== Homo sapiens CKMT2 (Creatine kinase S-type, mitochondrial) ==

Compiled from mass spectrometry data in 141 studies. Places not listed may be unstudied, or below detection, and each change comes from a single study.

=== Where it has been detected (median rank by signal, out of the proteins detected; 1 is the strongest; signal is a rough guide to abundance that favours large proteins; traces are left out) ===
  right ventricle myocardium; no. 9 of 2600 (1 study)
  interventricular septum; no. 16 of 5400 (1 study)
  left ventricle; no. 18 of 5000 (5 studies, 7 to 83)
  soleus muscle; no. 18 of 4700 (2 studies, 17 to 20)
  left ventricle myocardium; no. 14 of 2700 (3 studies, 6 to 29)
  heart left ventricle; no. 17 of 3100 (5 studies, 12 to 32)
  right atrium; no. 24 of 5200 (2 studies, 21 to 26)
  myocardium; no. 19 of 2800 (1 study)
  left atrium; no. 32 of 5300 (1 study)
  right atrial appendage; no. 35 of 3900 (1 study)
  type 2 skeletal muscle fibers; no. 26 of 1900 (1 study)
  type 1 skeletal muscle fibers; no. 27 of 1900 (1 study)
  skeletal muscle fibers; no. 45 of 2200 (7 studies, 34 to 74)
  heart; no. 48 of 2400 (6 studies, 10 to 98)
  muscle-tendon tissue; no. 68 of 3000 (1 study)
  skeletal muscle; no. 61 of 2100 (17 studies, middle half 44 to 73)
  left atrial appendage; no. 67 of 2200 (1 study)
  brain; no. 140 of 3800 (3 studies, 74 to 180)
  medulla oblongata; no. 140 of 2900 (1 study)
  temporal lobe; no. 200 of 3800 (1 study)
  BE(2)-C cells; no. 400 of 7400 (1 study)
  stem cell-derived cardiomyocyte aggregates; no. 310 of 4000 (1 study)
  occipital cortex; no. 310 of 3800 (1 study)
  placenta; no. 290 of 2500 (1 study)
  endometrium; no. 370 of 4000 (1 study)
  occipital artery; no. 410 of 4200 (1 study)
  iPSC-derived cardiomyocytes; no. 450 of 4600 (6 studies, 160 to 5800)
  cardiac organoids; no. 480 of 5200 (2 studies, 390 to 580)
  trophectoderm-like cells; no. 720 of 8600 (1 study)
  cultured adipocytes; no. 730 of 6000 (1 study)
  anus; no. 490 of 2600 (1 study)
  mitral valve; no. 450 of 1900 (2 studies, 340 to 570)
  head and neck squamous cell carcinoma tumor; no. 1000 of 9200 (1 study)
  urinary bladder; no. 750 of 4600 (1 study)
  cardiac microtissue; no. 700 of 3300 (1 study)
  SW1463 cells; no. 1100 of 8600 (1 study)
  skeletal muscle interstitial fluid; no. 250 of 380 (1 study)
  UPMM3 cells; no. 770 of 3200 (1 study)
  visceral adipose tissue; no. 770 of 2500 (1 study)
  melanoma; no. 1500 of 4800 (1 study)
  femoral artery; no. 1400 of 3600 (1 study)
  esophagus; no. 1800 of 6000 (1 study)
  temporal artery; no. 1500 of 4200 (1 study)
  kidney tubulointerstitium; no. 2000 of 6800 (1 study)
  UPMM2 cells; no. 1400 of 3000 (1 study)
  myotubes; no. 1200 of 2500 (1 study)
  iris; no. 1400 of 2800 (1 study)
  kidney; no. 1700 of 3600 (6 studies, 660 to 2400)
  trigeminal ganglion; no. 1300 of 2300 (1 study)
  adipocytes; no. 1700 of 3700 (2 studies, 950 to 2500)
  adrenal gland; no. 2400 of 6900 (2 studies, 1400 to 3300)
  oral squamous cell carcinoma; no. 2000 of 4600 (1 study)
  articular cartilage; no. 1800 of 3800 (2 studies, 310 to 3300)
  brown adipocytes; no. 1600 of 3100 (1 study)
  iPSC-derived cardioids; no. 2100 of 4600 (1 study)
  SW480 cells; no. 2600 of 6500 (5 studies, 1800 to 4200)
  kidney tubules; no. 2300 of 5000 (1 study)
  thoracic aorta; no. 2700 of 6800 (1 study)
  kidney cortex; no. 2300 of 4600 (2 studies, 2100 to 2500)
  breast; no. 3300 of 7300 (1 study)
  Flp-In T-REx 293 cells; no. 3600 of 8300 (1 study)
  subcutaneous adipose tissue; no. 2700 of 4800 (2 studies, 1700 to 3800)
  colorectal cancer organoids; no. 3300 of 6200 (1 study)
  germinal vesicle oocytes; no. 3300 of 6000 (1 study)
  SH-SY5Y cells; no. 4100 of 9000 (4 studies, 1300 to 6600)
  HEK293T cells; no. 4000 of 8600 (2 studies, 2500 to 5600)
  liver metastasis; no. 3700 of 7000 (1 study)
  MIA PaCa-2 cells; no. 4200 of 8600 (1 study)
  breast tumor; no. 3100 of 4600 (1 study)
  carotid atherosclerotic plaque; no. 3100 of 4400 (1 study)
  KCNR cells; no. 4400 of 8700 (1 study)
  GP2d cells; no. 4400 of 6700 (1 study)
  MAST109 cells; no. 5300 of 8700 (1 study)
  ovarian tumor; no. 5400 of 8900 (1 study)

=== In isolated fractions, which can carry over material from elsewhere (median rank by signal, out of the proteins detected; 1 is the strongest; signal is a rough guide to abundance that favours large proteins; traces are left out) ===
  skeletal muscle, mitochondria-enriched fraction; no. 33 of 1100 (1 study)
  angular gyrus, sarkosyl-insoluble fraction; no. 380 of 4000 (1 study)
  stomach, ultrafiltrate below 10 kDa; no. 330 of 1700 (1 study)
  HEK293T cells, mitochondria; no. 490 of 2700 (1 study)
  adipocytes, mitochondria; no. 520 of 2000 (1 study)
  kidney tubulointerstitium, cellular fraction; no. 590 of 2000 (1 study)
  MCF-12F cells, mitochondria; no. 610 of 2100 (1 study)
  cerebral cortex, microvessels; no. 1400 of 6100 (1 study)

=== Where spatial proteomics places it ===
  nucleus (UniProt gives mitochondrion); NCI-H727 cells
  mitochondrion; iPSC-CMs

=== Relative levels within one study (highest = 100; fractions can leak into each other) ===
  prostate cancer cell lines 100, upper aerodigestive tract cancer cell lines 61, large intestine cancer cell lines 60, stomach cancer cell lines 58, down to central nervous system cancer cell lines 17
  T47D cells 100, MDA-MB-157 cells 18, HCC1419 cells 10, HCC1143 cells 10, down to CAL-51 cells 7
  P30-OHKUBO cells 100, LC4-1 cells 50, COG-LL-355h cells 17, MHH-CALL-4 cells 13, down to REH cells 4

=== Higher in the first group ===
  directed maturation protocol vs serum-free protocol [human pluripotent stem cell-derived cardiac organoids]: 2.3x (n=4)
  rosiglitazone vs solvent control [adipocytes differentiated in culture from stromal vascular fraction cells of human subcutaneous adipose tissue]: 40x (n=7)
  FLAG-UPF3A overexpression vs wild type [human HEK293 cells]: quantified only in UPF3A overexpression (n=4)
  testosterone, follistatin and myokine cocktail combined vs untreated [human embryonic stem cell-derived skeletal muscle myotubes (GENEA016 line) differentiated in culture]: 5x (n=3)
  follistatin vs untreated [human embryonic stem cell-derived skeletal muscle myotubes (GENEA016 line) differentiated in culture]: 5x (n=3)
  day 60 vs day 5 of maturation, wild type [human iPSC-derived cardiomyocytes]: 2500x (n=3)
  day 60 vs day 5 of maturation, cTnC D65A mutant [human iPSC-derived cardiomyocytes]: 250x (n=3)
  chromophobe renal cell carcinoma tumour vs adjacent healthy kidney tissue [adjacent non-tumour kidney tissue from patients with chromophobe renal cell carcinoma]: 48x (n=10)
  IGF1 supplementation vs none, day 3 of differentiation [primary human myotubes differentiated in culture from skeletal muscle myoblasts in serum-free medium]: 2.2x (n=4)
  IGF1 supplementation vs none, day 5 of differentiation [primary human myotubes differentiated in culture from skeletal muscle myoblasts in serum-free medium]: 2.7x (n=4)
  IGF1 supplementation vs none, day 7 of differentiation [primary human myotubes differentiated in culture from skeletal muscle myoblasts in serum-free medium]: 2.4x (n=4)
  IGF1 supplementation vs none, day 8 of differentiation [primary human myotubes differentiated in culture from skeletal muscle myoblasts in serum-free medium]: 3.1x (n=4); this study has 4 more such comparisons
  rosiglitazone vs DMSO (8 days) [in vitro differentiated human SGBS adipocytes]: 2x (n=3)
  10 µM TBBPS vs DMSO (8 days) [in vitro differentiated human SGBS adipocytes]: 1.7x (n=4)
  long-term endurance training vs untrained, in men [vastus lateralis skeletal muscle of adult men]: 1.5x (n=9)
  long-term endurance training vs untrained, in women [vastus lateralis skeletal muscle of adult women]: 1.6x (n=8)

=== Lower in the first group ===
  triple-negative breast tumor vs matched adjacent non-tumor tissue [surgically resected breast tissue from patients with triple-negative breast cancer]: 16x (n=9)
  INCB054329 vs vehicle in DSP-corrected organoids [human pluripotent stem cell-derived cardiac organoids (DM-matured) with corrected DSP gene]: 1.9x (n=4)
  non-peripartum cardiomyopathy vs healthy donors [left ventricular myocardium of adult women]: 1.3x (n=4)
  day 6 vs day 0 of neuronal differentiation [H9 human embryonic stem cells differentiating into induced neurons by NGN2 induction]: 1.9x (n=2)
  day 8 vs day 0 of neuronal differentiation [H9 human embryonic stem cells differentiating into induced neurons by NGN2 induction]: 2.7x (n=2)
  day 10 vs day 0 of neuronal differentiation [H9 human embryonic stem cells differentiating into induced neurons by NGN2 induction]: 3.4x (n=2)
  day 12 vs day 0 of neuronal differentiation [H9 human embryonic stem cells differentiating into induced neurons by NGN2 induction]: 2.4x (n=2)
  squamous cell carcinoma vs adenocarcinoma [early-stage non-small cell lung cancer tumours]: 1.7x (n=32)
  large cell carcinoma vs adenocarcinoma [early-stage non-small cell lung cancer tumours]: 1.7x (n=22)

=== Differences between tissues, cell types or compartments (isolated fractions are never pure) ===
  primary adipocytes vs stromal vascular fraction [Homo sapiens]: 2.2x higher (n=7)
  isolated cerebral vessels vs bulk cortical tissue [cortical brain tissue of healthy adult humans]: 43x higher (n=4)
  left atrium vs left ventricle [human heart tissue biopsies from patients undergoing mitral valve surgery]: 1.9x lower (n=3)

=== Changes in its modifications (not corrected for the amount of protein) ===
  S343 phosphorylation (P17540): advanced heart failure vs non-failing control [left ventricle myocardium of adult humans]: 2x lower (n=8)
  Y368 phosphorylation (P17540): advanced heart failure vs non-failing control [left ventricle myocardium of adult humans]: 2x lower (n=8)